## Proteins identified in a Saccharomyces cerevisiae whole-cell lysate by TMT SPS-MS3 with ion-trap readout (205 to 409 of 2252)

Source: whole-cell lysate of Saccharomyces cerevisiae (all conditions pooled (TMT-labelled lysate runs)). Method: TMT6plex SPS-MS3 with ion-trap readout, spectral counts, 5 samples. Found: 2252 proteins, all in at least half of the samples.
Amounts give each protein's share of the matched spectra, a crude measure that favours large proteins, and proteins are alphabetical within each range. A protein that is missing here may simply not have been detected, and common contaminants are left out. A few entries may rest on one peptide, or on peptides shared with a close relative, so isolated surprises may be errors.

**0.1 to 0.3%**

| Gene name | Protein name |
| --- | --- |
| ABP140 | tRNA(Thr) (cytosine(32)-N(3))-methyltransferase |
| ADE12 | Adenylosuccinate synthetase |
| APE1 | Vacuolar aminopeptidase 1 |
| ARF1 | ADP-ribosylation factor 1 |
| CCT3 | T-complex protein 1 subunit gamma |
| CCT5 | T-complex protein 1 subunit epsilon |
| CPR6 | Peptidyl-prolyl cis-trans isomerase CPR6 |
| CRN1 | Coronin-like protein |
| CYS3 | Cystathionine gamma-lyase |
| DAK1 | Dihydroxyacetone kinase 1 |
| DBP2 | ATP-dependent RNA helicase DBP2 |
| DBP5 | ATP-dependent RNA helicase DBP5 |
| DED81 | Asparagine--tRNA ligase, cytoplasmic |
| DUG1 | Cys-Gly metallodipeptidase DUG1 |
| ERG1 | Squalene epoxidase ERG1 |
| ERG10 | Acetyl-CoA acetyltransferase |
| ERG13 | Hydroxymethylglutaryl-CoA synthase |
| GCV1 | Aminomethyltransferase, mitochondrial |
| GIS2 | Zinc finger protein GIS2 |
| GLK1 | Glucokinase-1 |
| GLN1 | Glutamine synthetase |
| GLO3 | ADP-ribosylation factor GTPase-activating protein GLO3 |
| HIS7 | Imidazole glycerol phosphate synthase hisHF |
| HOM2 | Aspartate-semialdehyde dehydrogenase |
| HTS1 | Histidine--tRNA ligase, mitochondrial |
| IDP1 | Isocitrate dehydrogenase [NADP], mitochondrial |
| ILV2 | Acetolactate synthase catalytic subunit, mitochondrial |
| KES1 | Oxysterol-binding protein homolog 4 |
| LAT1 | Dihydrolipoyllysine-residue acetyltransferase component of pyruvate dehydrogenase complex, mitochondrial |
| LSP1 | Sphingolipid long chain base-responsive protein LSP1 |
| NAT1 | N-terminal acetyltransferase A complex subunit NAT1 |
| NOP56 | Nucleolar protein 56 |
| PET9 | ADP,ATP carrier protein 2 |
| PRT1 | Eukaryotic translation initiation factor 3 subunit B |
| RLI1 | Translation initiation factor RLI1 |
| RNR2 | Ribonucleoside-diphosphate reductase small chain 1 |
| RPL25 | Large ribosomal subunit protein uL23 |
| RPL26B | Large ribosomal subunit protein uL24B |
| RPL32 | Large ribosomal subunit protein eL32 |
| RPN1 | 26S proteasome regulatory subunit RPN1 |
| RPS5 | Small ribosomal subunit protein uS7 |
| RPS7A | Small ribosomal subunit protein eS7A |
| RPT2 | 26S proteasome regulatory subunit 4 homolog |
| SEC21 | Coatomer subunit gamma |
| SIS1 | Protein SIS1 |
| TRP2 | Anthranilate synthase component 1 |
| UGP1 | UTP--glucose-1-phosphate uridylyltransferase |
| VMA4 | V-type proton ATPase subunit E |
| WRS1 | Tryptophan--tRNA ligase, cytoplasmic |
| YDJ1 | Mitochondrial protein import protein MAS5 |
| YDL124W | NADPH-dependent alpha-keto amide reductase |
| YHR020W | Putative proline--tRNA ligase YHR020W |
| YMR099C | Glucose-6-phosphate 1-epimerase |
| YNL301C |  |
| YRA1 | RNA annealing protein YRA1 |
| ZEO1 | Protein ZEO1 |
| ZUO1 | Zuotin |

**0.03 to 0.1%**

| Symbol | Name |
| --- | --- |
| AAP1 | Alanine/arginine aminopeptidase |
| ADE16 | Bifunctional purine biosynthesis protein ADE16 |
| ADH3 | Alcohol dehydrogenase 3, mitochondrial |
| ADO1 | Adenosine kinase |
| AHA1 | Hsp90 co-chaperone AHA1 |
| AIM9 | Altered inheritance of mitochondria protein 9, mitochondrial |
| AIP1 | Actin-interacting protein 1 |
| ALD5 | Aldehyde dehydrogenase 5, mitochondrial |
| APA1 | Protein APA1 |
| APE3 | Aminopeptidase Y |
| ARB1 | ABC transporter ATP-binding protein ARB1 |
| ARO4 | Phospho-2-dehydro-3-deoxyheptonate aldolase, tyrosine-inhibited |
| ARO9 | Aromatic amino acid aminotransferase 2 |
| ARP2 | Actin-related protein 2 |
| ASN2 | Asparagine synthetase [glutamine-hydrolyzing] 2 |
| BCY1 | cAMP-dependent protein kinase regulatory subunit |
| BGL2 | Glucan 1,3-beta-glucosidase |
| CAJ1 | Protein CAJ1 |
| CAR2 | Ornithine aminotransferase |
| CBF5 | H/ACA ribonucleoprotein complex subunit CBF5 |
| CCP1 | Cytochrome c peroxidase, mitochondrial |
| CCT2 | T-complex protein 1 subunit beta |
| CCT4 | T-complex protein 1 subunit delta |
| CCT7 | T-complex protein 1 subunit eta |
| CDC3 | Cell division control protein 3 |
| CDC37 | Hsp90 co-chaperone Cdc37 |
| CDC39 | General negative regulator of transcription subunit 1 |
| CHO2 | Phosphatidylethanolamine N-methyltransferase |
| CPA2 | Carbamoyl phosphate synthase arginine-specific large chain |
| CPR1 | Peptidyl-prolyl cis-trans isomerase |
| CPS1 | Carboxypeptidase S |
| CUB1 | Cu(2+) suppressing and bleomycin sensitive protein 1 |
| DDR48 | Stress protein DDR48 |
| DST1 | Transcription elongation factor S-II |
| EMC1 | ER membrane protein complex subunit 1 |
| ENO1 | Enolase 1 |
| ERG20 | Farnesyl pyrophosphate synthase |
| FAA4 | Long-chain-fatty-acid--CoA ligase 4 |
| FUM1 | Fumarate hydratase, mitochondrial |
| GAS1 | 1,3-beta-glucanosyltransferase GAS1 |
| GCD6 | Translation initiation factor eIF2B subunit epsilon |
| GCS1 | ADP-ribosylation factor GTPase-activating protein GCS1 |
| GRE3 | NADPH-dependent aldose reductase GRE3 |
| GSF2 | Glucose-signaling factor 2 |
| GVP36 | Protein GVP36 |
| HIS5 | Histidinol-phosphate aminotransferase |
| HSP78 | Heat shock protein 78, mitochondrial |
| HXK1 | Hexokinase-1 |
| KGD1 | 2-oxoglutarate dehydrogenase, mitochondrial |
| LAP3 | Cysteine proteinase 1, mitochondrial |
| LIA1 | Deoxyhypusine hydroxylase |
| LSC1 | Succinate--CoA ligase [ADP-forming] subunit alpha, mitochondrial |
| LSC2 | Succinate--CoA ligase [ADP-forming] subunit beta, mitochondrial |
| LYS12 | Homoisocitrate dehydrogenase, mitochondrial |
| LYS21 | Homocitrate synthase, mitochondrial |
| MBF1 | Multiprotein-bridging factor 1 |
| MDN1 | Midasin |
| MIS1 | C-1-tetrahydrofolate synthase, mitochondrial |
| MMF1 | Protein MMF1, mitochondrial |
| MTD1 | Methylenetetrahydrofolate dehydrogenase [NAD(+)] |
| MYO2 | Myosin-2 |
| MYO5 | Myosin-5 |
| NCP1 | NADPH--cytochrome P450 reductase |
| NIP1 | Eukaryotic translation initiation factor 3 subunit C |
| NOC2 | Nucleolar complex protein 2 |
| NOP1 | rRNA 2'-O-methyltransferase fibrillarin |
| NOP2 | 25S rRNA (cytosine(2870)-C(5))-methyltransferase |
| NOP58 | Nucleolar protein 58 |
| NPL3 | Serine/arginine (SR)-type shuttling mRNA binding protein NPL3 |
| NPT1 | Nicotinate phosphoribosyltransferase |
| NSP1 | Nucleoporin NSP1 |
| NSR1 | Nuclear localization sequence-binding protein |
| NTH1 | Cytosolic neutral trehalase |
| PAT1 | Deadenylation-dependent mRNA-decapping factor PAT1 |
| PEP1 | Vacuolar protein sorting/targeting protein VPS10 |
| PGM2 | Phosphoglucomutase 2 |
| PIL1 | Sphingolipid long chain base-responsive protein PIL1 |
| PMI40 | Mannose-6-phosphate isomerase |
| PUP2 | Proteasome subunit alpha type-5 |
| PYP1 | Polyol phosphate phosphatase PYP1 |
| QCR2 | Cytochrome b-c1 complex subunit 2, mitochondrial |
| RAS2 | Ras-like protein 2 |
| RFA1 | Replication factor A protein 1 |
| RPL14A | Large ribosomal subunit protein eL14A |
| RPL15A | Large ribosomal subunit protein eL15A |
| RPL17B | Large ribosomal subunit protein uL22B |
| RPL20A/RPL20B | Large ribosomal subunit protein eL20A |
| RPL24A | Large ribosomal subunit protein eL24A |
| RPL28 | Large ribosomal subunit protein uL15 |
| RPL36A | Large ribosomal subunit protein eL36A |
| RPL38 | Large ribosomal subunit protein eL38 |
| RPL5 | Large ribosomal subunit protein uL18 |
| RPL9B | Large ribosomal subunit protein uL6B |
| RPN9 | 26S proteasome regulatory subunit RPN9 |
| RPS14B | Small ribosomal subunit protein uS11B |
| RPS19B | Small ribosomal subunit protein eS19B |
| RPS2 | Small ribosomal subunit protein uS5 |
| RPS20 | Small ribosomal subunit protein uS10 |
| RPT5 | 26S proteasome regulatory subunit 6A |
| RVB1 | RuvB-like protein 1 |
| RVB2 | RuvB-like protein 2 |
| SAC1 | Phosphatidylinositol-3-phosphatase SAC1 |
| SAM4 | Homocysteine S-methyltransferase 2 |
| SEC14 | SEC14 cytosolic factor |
| SEC16 | COPII coat assembly protein SEC16 |
| SEC18 | Vesicular-fusion protein SEC18 |
| SEC23 | Protein transport protein SEC23 |
| SEC61 | Protein transport protein SEC61 |
| SHP1 | UBX domain-containing protein 1 |
| SIN3 | Transcriptional regulatory protein SIN3 |
| SOD1 | Superoxide dismutase [Cu-Zn] |
| SRO9 | RNA-binding protein SRO9 |
| SSD1 | Protein SSD1 |
| STT3 | Dolichyl-diphosphooligosaccharide--protein glycosyltransferase subunit STT3 |
| SUP35 | Eukaryotic peptide chain release factor GTP-binding subunit |
| SUP45 | Eukaryotic peptide chain release factor subunit 1 |
| TCB1 | Tricalbin-1 |
| TCP1 | T-complex protein 1 subunit alpha |
| TIF34 | Eukaryotic translation initiation factor 3 subunit I |
| TOP2 | DNA topoisomerase 2 |
| TPD3 | Protein phosphatase PP2A regulatory subunit A |
| TPM1 | Tropomyosin-1 |
| TPM2 | Tropomyosin-2 |
| TPS3 | Trehalose synthase complex regulatory subunit TPS3 |
| TRX1 | Thioredoxin-1 |
| TRX2 | Thioredoxin-2 |
| TSA1 | Peroxiredoxin TSA1 |
| TUP1 | General transcriptional corepressor TUP1 |
| URA1 | Dihydroorotate dehydrogenase (fumarate) |
| URA8 | CTP synthase 2 |
| VMA5 | V-type proton ATPase subunit C |
| VPH1 | V-type proton ATPase subunit a, vacuolar isoform |
| VPS13 | Intermembrane lipid transfer protein VPS13 |
| YBL027W |  |
| YBT1 | ATP-dependent bile acid permease |
| YCF1 | Metal resistance protein YCF1 |
| YDL083C | RPS16B SGDID:S000002241, Chr IV from 307789-307766,307333-306926, reverse complement, Verified ORF, "Protein component of the small (40S) ribosomal subunit |
| YDL136W |  |
| YDR418W | RPL12B SGDID:S000002826, Chr IV from 1301609-1302106, Verified ORF, "Protein component of the large (60S) ribosomal subunit, nearly identical to Rpl12Ap |
| YER074W | RPS24A SGDID:S000000876, Chr V from 306319-306321,306788-307192, Verified ORF, "Protein component of the small (40S) ribosomal subunit |
| YGL135W | Ribosomal protein |
| YGR054W | Eukaryotic translation initiation factor 2A |
| YGR118W |  |
| YJR094W-A |  |
| YMR226C | NADP-dependent 3-hydroxy acid dehydrogenase |
| YNK1 | Nucleoside diphosphate kinase |
| YPT1 | GTP-binding protein YPT1 |
| ZWF1 | Glucose-6-phosphate 1-dehydrogenase |